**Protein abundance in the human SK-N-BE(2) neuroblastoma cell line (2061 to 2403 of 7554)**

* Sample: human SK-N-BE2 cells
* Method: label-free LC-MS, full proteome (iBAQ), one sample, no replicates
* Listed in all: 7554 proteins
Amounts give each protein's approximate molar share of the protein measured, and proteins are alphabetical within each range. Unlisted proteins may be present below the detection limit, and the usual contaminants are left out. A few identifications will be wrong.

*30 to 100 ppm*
symbol	accession	protein
AACS	Q86V21	Acetoacetyl-CoA synthetase
ACADSB	P45954	Short/branched chain specific acyl-CoA dehydrogenase, mitochondrial
ACOT9	Q9Y305	Acyl-coenzyme A thioesterase 9, mitochondrial
ADD3	Q9UEY8	Gamma-adducin
ADO	Q96SZ5	2-aminoethanethiol dioxygenase
ADPGK	Q9BRR6	ADP-dependent glucokinase
AGK	Q53H12	Acylglycerol kinase, mitochondrial
AKAP12	Q02952	A-kinase anchor protein 12
ALDH3A2	P51648	Aldehyde dehydrogenase family 3 member A2
ALG5	Q9Y673	Dolichyl-phosphate beta-glucosyltransferase
ANAPC7	Q9UJX3	Anaphase-promoting complex subunit 7
ANXA1	P04083	Annexin A1
APIP	Q96GX9	Methylthioribulose-1-phosphate dehydratase
ARHGEF2	Q92974	Rho guanine nucleotide exchange factor 2
ARPIN	Q7Z6K5	Arpin
AS3MT	Q9HBK9	Arsenite methyltransferase
ASCC1	Q8N9N2	Activating signal cointegrator 1 complex subunit 1
ASPSCR1	Q9BZE9	Tether containing UBX domain for GLUT4
ATG12	O94817	Ubiquitin-like protein ATG12
ATG7	O95352	Ubiquitin-like modifier-activating enzyme ATG7
ATL3	Q6DD88	Atlastin-3
ATP13A1	Q9HD20	Endoplasmic reticulum transmembrane helix translocase
ATP6V0A1	Q93050	V-type proton ATPase 116 kDa subunit a 1
ATP6V0D1	P61421	V-type proton ATPase subunit d 1
ATP6V1C1	P21283	V-type proton ATPase subunit C 1
BCHE	P06276	Cholinesterase
BCKDHA	P12694	2-oxoisovalerate dehydrogenase subunit alpha, mitochondrial
BCL7A	Q4VC05	B-cell CLL/lymphoma 7 protein family member A
BIN1	O00499	Myc box-dependent-interacting protein 1
BPHL	Q86WA6	Serine hydrolase BPHL
BRF1	Q92994	Transcription factor IIIB 90 kDa subunit
BRIX1	Q8TDN6	Ribosome biogenesis protein BRX1 homolog
BUD23	O43709	18S rRNA (guanine-N(7))-methyltransferase
CBX5	P45973	Chromobox protein homolog 5
CCS	O14618	Copper chaperone for superoxide dismutase
CD248	Q9HCU0	Endosialin
CD44	P16070	CD44 antigen
CDK11B	P21127	Cyclin-dependent kinase 11B
CHCHD6	Q9BRQ6	MICOS complex subunit MIC25
CHD1L	Q86WJ1	Chromodomain-helicase-DNA-binding protein 1-like
CHID1	Q9BWS9	Chitinase domain-containing protein 1
CHMP1B	Q7LBR1	Charged multivesicular body protein 1b
CHMP3	Q9Y3E7	Charged multivesicular body protein 3
CIAO2B	Q9Y3D0	Cytosolic iron-sulfur assembly component 2B
CMAS	Q8NFW8	N-acylneuraminate cytidylyltransferase
CNOT1	A5YKK6	CCR4-NOT transcription complex subunit 1
CNOT9	Q92600	CCR4-NOT transcription complex subunit 9
CPOX	P36551	Oxygen-dependent coproporphyrinogen-III oxidase, mitochondrial
CPSF3	Q9UKF6	Cleavage and polyadenylation specificity factor subunit 3
CRTC1	Q6UUV9	CREB-regulated transcription coactivator 1
CSNK1A1	P48729	Casein kinase I isoform alpha
CSNK1E	P49674	Casein kinase I isoform epsilon
CSRP1	P21291	Cysteine and glycine-rich protein 1
CSTF1	Q05048	Cleavage stimulation factor subunit 1
CWF19L1	Q69YN2	CWF19-like protein 1
CYB5R1	Q9UHQ9	NADH-cytochrome b5 reductase 1
CZIB	Q9NWV4	CXXC motif containing zinc binding protein
DCAF7	P61962	DDB1- and CUL4-associated factor 7
DDX39A	O00148	ATP-dependent RNA helicase DDX39A
DHFR	P00374	Dihydrofolate reductase
DHTKD1	Q96HY7	2-oxoadipate dehydrogenase complex component E1
DHX30	Q7L2E3	ATP-dependent RNA helicase DHX30
DHX36	Q9H2U1	ATP-dependent DNA/RNA helicase DHX36
DIS3	Q9Y2L1	Exosome complex exonuclease RRP44
DNAJA3	Q96EY1	DnaJ homolog subfamily A member 3, mitochondrial
DNAJC10	Q8IXB1	DnaJ homolog subfamily C member 10
DNAJC13	O75165	DnaJ homolog subfamily C member 13
DNAJC3	Q13217	DnaJ homolog subfamily C member 3
DOCK7	Q96N67	Dedicator of cytokinesis protein 7
DRAP1	Q14919	Dr1-associated corepressor
DRG2	P55039	Developmentally-regulated GTP-binding protein 2
ECHDC1	Q9NTX5	Ethylmalonyl-CoA decarboxylase
ECI2	O75521	Enoyl-CoA delta isomerase 2
EDC3	Q96F86	Enhancer of mRNA-decapping protein 3
EIF2B2	P49770	Translation initiation factor eIF2B subunit beta
EIF2D	P41214	Eukaryotic translation initiation factor 2D
ELP3	Q9H9T3	Elongator complex protein 3
EMC1	Q8N766	ER membrane protein complex subunit 1
EMC7	Q9NPA0	Endoplasmic reticulum membrane protein complex subunit 7
ERAL1	O75616	GTPase Era, mitochondrial
ERG28	Q9UKR5	Ergosterol biosynthetic protein 28 homolog
EXOSC1	Q9Y3B2	Exosome complex component CSL4
EXOSC10	Q01780	Exosome complex component 10
EXOSC2	Q13868	Exosome complex component RRP4
EXOSC8	Q96B26	Exosome complex component RRP43
FAF2	Q96CS3	FAS-associated factor 2
FAH	P16930	Fumarylacetoacetase
FAHD2A	Q96GK7	Oxaloacetate tautomerase FAHD2A, mitochondrial
FAM114A2	Q9NRY5	Protein FAM114A2
FAM76B	Q5HYJ3	Protein FAM76B
FANCD2	Q9BXW9	Fanconi anemia group D2 protein
FAR1	Q8WVX9	Fatty acyl-CoA reductase 1
FLII	Q13045	Protein flightless-1 homolog
FLOT1	O75955	Flotillin-1
FOXRED1	Q96CU9	FAD-dependent oxidoreductase domain-containing protein 1
FSD1	Q9BTV5	Fibronectin type III and SPRY domain-containing protein 1
FTO	Q9C0B1	Alpha-ketoglutarate-dependent dioxygenase FTO
FXN	Q16595	Frataxin, mitochondrial
GABPB1	Q06547	GA-binding protein subunit beta-1
GBE1	Q04446	1,4-alpha-glucan-branching enzyme
GGA1	Q9UJY5	ADP-ribosylation factor-binding protein GGA1
GNE	Q9Y223	Bifunctional UDP-N-acetylglucosamine 2-epimerase/N-acetylmannosamine kinase
GORASP2	Q9H8Y8	Golgi reassembly-stacking protein 2
GPALPP1	Q8IXQ4	GPALPP motifs-containing protein 1
GPD1L	Q8N335	Glycerol-3-phosphate dehydrogenase 1-like protein
GPD2	P43304	Glycerol-3-phosphate dehydrogenase, mitochondrial
GPRIN1	Q7Z2K8	G protein-regulated inducer of neurite outgrowth 1
GPSM1	Q86YR5	G-protein-signaling modulator 1
GSTM2	P28161	Glutathione S-transferase Mu 2
GTF2F1	P35269	General transcription factor IIF subunit 1
GTF3C3	Q9Y5Q9	General transcription factor 3C polypeptide 3
GTPBP1	O00178	GTP-binding protein 1
HCCS	P53701	Holocytochrome c-type synthase
HNRNPLL	Q8WVV9	Heterogeneous nuclear ribonucleoprotein L-like
HOOK3	Q86VS8	Protein Hook homolog 3
HPF1	Q9NWY4	Histone PARylation factor 1
HSD17B7	P56937	3-keto-steroid reductase/17-beta-hydroxysteroid dehydrogenase 7
HSPA14	Q0VDF9	Heat shock 70 kDa protein 14
IGSF3	O75054	Immunoglobulin superfamily member 3
IKBIP	Q70UQ0	Inhibitor of nuclear factor kappa-B kinase-interacting protein
INIP	Q9NRY2	SOSS complex subunit C
IPO11	Q9UI26	Importin-11
ISCA1	Q9BUE6	Iron-sulfur cluster assembly 1 homolog, mitochondrial
ISOC2	Q96AB3	Isochorismatase domain-containing protein 2
ITGAV	P06756	Integrin alpha-V
KCTD12	Q96CX2	BTB/POZ domain-containing protein KCTD12
KDELR2	P33947	ER lumen protein-retaining receptor 2
KLF16	Q9BXK1	Krueppel-like factor 16
L2HGDH	Q9H9P8	L-2-hydroxyglutarate dehydrogenase, mitochondrial
LACTB2	Q53H82	Endoribonuclease LACTB2
LAMP2	P13473	Lysosome-associated membrane glycoprotein 2
LAMTOR1	Q6IAA8	Ragulator complex protein LAMTOR1
LARP7	Q4G0J3	La-related protein 7
LIMA1	Q9UHB6	LIM domain and actin-binding protein 1
LLPH	Q9BRT6	Protein LLP homolog
LRBA	P50851	Lipopolysaccharide-responsive and beige-like anchor protein
LRPAP1	P30533	Alpha-2-macroglobulin receptor-associated protein
MAD1L1	Q9Y6D9	Mitotic spindle assembly checkpoint protein MAD1
MAGED2	Q9UNF1	Melanoma-associated antigen D2
MAGT1	Q9H0U3	Dolichyl-diphosphooligosaccharide--protein glycosyltransferase subunit MAGT1
MAOA	P21397	Amine oxidase [flavin-containing] A
MAPT	P10636	Microtubule-associated protein tau
MARK2	Q7KZI7	Serine/threonine-protein kinase MARK2
MAX	P61244	Protein max
MECR	Q9BV79	Enoyl-[acyl-carrier-protein] reductase, mitochondrial
METTL3	Q86U44	N(6)-adenosine-methyltransferase catalytic subunit METTL3
MGST3	O14880	Glutathione S-transferase 3, mitochondrial
MIX23	Q4VC31	Protein MIX23
MOB4	Q9Y3A3	MOB-like protein phocein
MOV10	Q9HCE1	Helicase MOV-10
MPI	P34949	Mannose-6-phosphate isomerase
MRGBP	Q9NV56	MRG/MORF4L-binding protein
MRPL24	Q96A35	Large ribosomal subunit protein uL24m
MRPL27	Q9P0M9	Large ribosomal subunit protein bL27m
MRPL3	P09001	Large ribosomal subunit protein uL3m
MRPL4	Q9BYD3	Large ribosomal subunit protein uL4m
MRPL47	Q9HD33	Large ribosomal subunit protein uL29m
MRPS21	P82921	Small ribosomal subunit protein bS21m
MRPS26	Q9BYN8	Small ribosomal subunit protein mS26
MRPS31	Q92665	Small ribosomal subunit protein mS31
MRPS5	P82675	Small ribosomal subunit protein uS5m
MSH6	P52701	DNA mismatch repair protein Msh6
MTCH1	Q9NZJ7	Mitochondrial carrier homolog 1
MTHFD2	P13995	Bifunctional methylenetetrahydrofolate dehydrogenase/cyclohydrolase, mitochondrial
MTX2	O75431	Metaxin-2
MVK	Q03426	Mevalonate kinase
MYL1	P05976	Myosin light chain 1/3, skeletal muscle isoform
NAGK	Q9UJ70	N-acetyl-D-glucosamine kinase
NARS2	Q96I59	Asparaginyl-tRNA synthetase
NCAPG	Q9BPX3	Condensin complex subunit 3
NCK2	O43639	Cytoplasmic protein NCK2
NDC1	Q9BTX1	Nucleoporin NDC1
NDRG4	Q9ULP0	Protein NDRG4
NDUFB5	O43674	NADH dehydrogenase [ubiquinone] 1 beta subcomplex subunit 5, mitochondrial
NECAP2	Q9NVZ3	Adaptin ear-binding coat-associated protein 2
NEFH	P12036	Neurofilament heavy polypeptide
NEFM	P07197	Neurofilament medium polypeptide
NELFB	Q8WX92	Negative elongation factor B
NELFCD	Q8IXH7	Negative elongation factor C/D
NEMF	O60524	Ribosome quality control complex subunit NEMF
NFYC	Q13952	Nuclear transcription factor Y subunit gamma
NHLRC2	Q8NBF2	NHL repeat-containing protein 2
NIF3L1	Q9GZT8	NIF3-like protein 1
NME4	O00746	Nucleoside diphosphate kinase, mitochondrial
NOP16	Q9Y3C1	Nucleolar protein 16
NPM3	O75607	Nucleoplasmin-3
NRBP1	Q9UHY1	Nuclear receptor-binding protein
NT5DC1	Q5TFE4	5'-nucleotidase domain-containing protein 1
NT5E	P21589	5'-nucleotidase
NUBP1	P53384	Cytosolic Fe-S cluster assembly factor NUBP1
NUDCD3	Q8IVD9	NudC domain-containing protein 3
NUFIP2	Q7Z417	FMR1-interacting protein NUFIP2
NUMB	P49757	Protein numb homolog
NUP205	Q92621	Nuclear pore complex protein Nup205
NUP214	P35658	Nuclear pore complex protein Nup214
NUP43	Q8NFH3	Nucleoporin Nup43
NXF1	Q9UBU9	Nuclear RNA export factor 1
OCIAD2	Q56VL3	OCIA domain-containing protein 2
ORC2	Q13416	Origin recognition complex subunit 2
OTUD6B	Q8N6M0	Deubiquitinase OTUD6B
OXSM	Q9NWU1	3-oxoacyl-[acyl-carrier-protein] synthase, mitochondrial
PCBD2	Q9H0N5	Pterin-4-alpha-carbinolamine dehydratase 2
PCLAF	Q15004	PCNA-associated factor
PCYT2	Q99447	Ethanolamine-phosphate cytidylyltransferase
PDRG1	Q9NUG6	p53 and DNA damage-regulated protein 1
PELO	Q9BRX2	Protein pelota homolog
PELP1	Q8IZL8	Proline-, glutamic acid- and leucine-rich protein 1
PI4K2A	Q9BTU6	Phosphatidylinositol 4-kinase type 2-alpha
PLCG1	P19174	1-phosphatidylinositol 4,5-bisphosphate phosphodiesterase gamma-1
PLCXD3	Q63HM9	PI-PLC X domain-containing protein 3
PLEC	Q15149	Plectin
PLOD1	Q02809	Procollagen-lysine,2-oxoglutarate 5-dioxygenase 1
POGLUT3	Q7Z4H8	Protein O-glucosyltransferase 3
POLA2	Q14181	DNA polymerase alpha subunit B
POLR1B	Q9H9Y6	DNA-directed RNA polymerase I subunit RPA2
POLR2B	P30876	DNA-directed RNA polymerase II subunit RPB2
PPA2	Q9H2U2	Inorganic pyrophosphatase 2, mitochondrial
PPIL3	Q9H2H8	Peptidyl-prolyl cis-trans isomerase-like 3
PPP1R12A	O14974	Protein phosphatase 1 regulatory subunit 12A
PPP4R2	Q9NY27	Serine/threonine-protein phosphatase 4 regulatory subunit 2
PRKAA1	Q13131	5'-AMP-activated protein kinase catalytic subunit alpha-1
PRPF31	Q8WWY3	U4/U6 small nuclear ribonucleoprotein Prp31
PRPF4	O43172	U4/U6 small nuclear ribonucleoprotein Prp4
PRPF6	O94906	Pre-mRNA-processing factor 6
PRRC2A	P48634	Protein PRRC2A
PSMC3IP	Q9P2W1	Homologous-pairing protein 2 homolog
PTCD1	O75127	Pentatricopeptide repeat-containing protein 1, mitochondrial
PTK2	Q05397	Focal adhesion kinase 1
PWP1	Q13610	Periodic tryptophan protein 1 homolog
RAB10	P61026	Ras-related protein Rab-10
RAB2B	Q8WUD1	Ras-related protein Rab-2B
RAB3GAP2	Q9H2M9	Rab3 GTPase-activating protein non-catalytic subunit
RANBP2	P49792	E3 SUMO-protein ligase RanBP2
RB1	P06400	Retinoblastoma-associated protein
RBBP5	Q15291	Retinoblastoma-binding protein 5
RBM25	P49756	RNA-binding protein 25
RBM34	P42696	RNA-binding protein 34
RBMS1	P29558	RNA-binding motif, single-stranded-interacting protein 1
RBPJ	Q06330	Recombining binding protein suppressor of hairless
RFC1	P35251	Replication factor C subunit 1
RFK	Q969G6	Riboflavin kinase
RHOB	P62745	Rho-related GTP-binding protein RhoB
RILPL2	Q969X0	RILP-like protein 2
RING1	Q06587	E3 ubiquitin-protein ligase RING1
RMDN3	Q96TC7	Regulator of microtubule dynamics protein 3
RNF114	Q9Y508	E3 ubiquitin-protein ligase RNF114
RNF7	Q9UBF6	RING-box protein 2
RPAP3	Q9H6T3	RNA polymerase II-associated protein 3
RPIA	P49247	Ribose-5-phosphate isomerase
RPRD1B	Q9NQG5	Regulation of nuclear pre-mRNA domain-containing protein 1B
RPS6KA3	P51812	Ribosomal protein S6 kinase alpha-3
RPUSD3	Q6P087	Mitochondrial mRNA pseudouridine synthase RPUSD3
RRP12	Q5JTH9	RRP12-like protein
RTN4	Q9NQC3	Reticulon-4
SAP18	O00422	Histone deacetylase complex subunit SAP18
SAP30	O75446	Histone deacetylase complex subunit SAP30
SAP30BP	Q9UHR5	SAP30-binding protein
SCG2	P13521	Secretogranin-2
SCLY	Q96I15	Selenocysteine lyase
SCO2	O43819	Protein SCO2 homolog, mitochondrial
SEC23IP	Q9Y6Y8	SEC23-interacting protein
SEC24D	O94855	Protein transport protein Sec24D
SEPTIN8	Q92599	Septin-8
SERPINB8	P50452	Serpin B8
SFT2D3	Q587I9	Vesicle transport protein SFT2C
SGPL1	O95470	Sphingosine-1-phosphate lyase 1
SH3GLB2	Q9NR46	Endophilin-B2
SH3PXD2B	A1X283	SH3 and PX domain-containing protein 2B
SIL1	Q9H173	Nucleotide exchange factor SIL1
SIN3A	Q96ST3	Paired amphipathic helix protein Sin3a
SKIC3	Q6PGP7	Superkiller complex protein 3
SKP1	P63208	S-phase kinase-associated protein 1
SLAIN2	Q9P270	SLAIN motif-containing protein 2
SLC1A5	Q15758	Neutral amino acid transporter B(0)
SLC27A6	Q9Y2P4	Long-chain fatty acid transport protein 6
SLC37A4	O43826	Glucose-6-phosphate exchanger SLC37A4
SLC4A1AP	Q9BWU0	Kanadaptin
SLK	Q9H2G2	STE20-like serine/threonine-protein kinase
SMYD3	Q9H7B4	Histone-lysine N-methyltransferase SMYD3
SNF8	Q96H20	Vacuolar-sorting protein SNF8
SNX8	Q9Y5X2	Sorting nexin-8
SP1	P08047	Transcription factor Sp1
SPAG7	O75391	Sperm-associated antigen 7
SPAG9	O60271	C-Jun-amino-terminal kinase-interacting protein 4
SPIN1	Q9Y657	Spindlin-1
SPR	P35270	Sepiapterin reductase
SRPK2	P78362	SRSF protein kinase 2
SRRM2	Q9UQ35	Serine/arginine repetitive matrix protein 2
SRSF10	O75494	Serine/arginine-rich splicing factor 10
SRSF4	Q08170	Serine/arginine-rich splicing factor 4
STAM	Q92783	Signal transducing adapter molecule 1
STIM1	Q13586	Stromal interaction molecule 1
STMN3	Q9NZ72	Stathmin-3
STRN3	Q13033	Striatin-3
STT3B	Q8TCJ2	Dolichyl-diphosphooligosaccharide--protein glycosyltransferase subunit STT3B
STX6	O43752	Syntaxin-6
SUN2	Q9UH99	SUN domain-containing protein 2
SYN2	Q92777	Synapsin-2
SYNGR2	O43760	Synaptogyrin-2
SYPL1	Q16563	Synaptophysin-like protein 1
SYVN1	Q86TM6	E3 ubiquitin-protein ligase synoviolin
SZRD1	Q7Z422	SUZ RNA-binding domain-containing
TAB2	Q9NYJ8	TGF-beta-activated kinase 1 and MAP3K7-binding protein 2
TAF10	Q12962	Transcription initiation factor TFIID subunit 10
TCAF1	Q9Y4C2	TRPM8 channel-associated factor 1
THOC3	Q96J01	THO complex subunit 3
TLE3	Q04726	Transducin-like enhancer protein 3
TLE5	Q08117	TLE family member 5
TMBIM6	F8VR05	Bax inhibitor 1
TMED8	Q6PL24	Protein TMED8
TMEM11	P17152	Transmembrane protein 11, mitochondrial
TMEM214	Q6NUQ4	Transmembrane protein 214
TMEM97	Q5BJF2	Sigma intracellular receptor 2
TMOD3	Q9NYL9	Tropomodulin-3
TPT1	P13693	Translationally-controlled tumor protein
TRAPPC3	O43617	Trafficking protein particle complex subunit 3
TRAPPC4	Q9Y296	Trafficking protein particle complex subunit 4
TRAPPC6B	Q86SZ2	Trafficking protein particle complex subunit 6B
TRMT1	Q9NXH9	tRNA (guanine(26)-N(2))-dimethyltransferase
TRMT6	Q9UJA5	tRNA (adenine(58)-N(1))-methyltransferase non-catalytic subunit TRM6
TRNT1	Q96Q11	CCA tRNA nucleotidyltransferase 1, mitochondrial
TRUB1	Q8WWH5	Pseudouridylate synthase TRUB1
TTC4	O95801	Tetratricopeptide repeat protein 4
TUBG1/TUBG2	P23258	Tubulin gamma-1 chain
TWF1	Q12792	Twinfilin-1
UBE4A	Q14139	Ubiquitin conjugation factor E4 A
USP15	Q9Y4E8	Ubiquitin carboxyl-terminal hydrolase 15
UTP25	Q68CQ4	U3 small nucleolar RNA-associated protein 25 homolog
UXT	Q9UBK9	Protein UXT
VAMP3/VAMP2	Q15836	Vesicle-associated membrane protein 3
VKORC1L1	Q8N0U8	Vitamin K epoxide reductase complex subunit 1-like protein 1
VPS11	Q9H270	Vacuolar protein sorting-associated protein 11 homolog
VPS16	Q9H269	Vacuolar protein sorting-associated protein 16 homolog
VPS45	Q9NRW7	Vacuolar protein sorting-associated protein 45
WDR48	Q8TAF3	WD repeat-containing protein 48
WIZ	O95785	Protein Wiz
WRNIP1	Q96S55	ATPase WRNIP1
XYLB	O75191	Xylulose kinase
YARS2	Q9Y2Z4	Tyrosine--tRNA ligase, mitochondrial
YIF1A	O95070	Protein YIF1A
YRDC	Q86U90	Threonylcarbamoyl-AMP synthase
ZC2HC1A	Q96GY0	Zinc finger C2HC domain-containing protein 1A
ZC3H6	P61129	Zinc finger CCCH domain-containing protein 6